== Cotinine ==

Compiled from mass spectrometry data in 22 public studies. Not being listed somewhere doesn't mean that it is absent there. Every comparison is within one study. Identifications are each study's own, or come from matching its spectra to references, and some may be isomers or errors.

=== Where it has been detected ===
* blood plasma (Homo sapiens) | 8 studies
* blood serum (Homo sapiens) | 5 studies
* urine (Homo sapiens) | 4 studies
* feces (Homo sapiens) | 1 study
* saliva (Homo sapiens) | 1 study
* esophagus (Homo sapiens) | 1 study
* vitreous humor (Homo sapiens) | 1 study
* drinking water (microbial community) | 1 study
* feces (microbial community with Homo sapiens) | 1 study

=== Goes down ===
* age 24 months vs birth, in feces of infants and young children: 2.9x (n=40)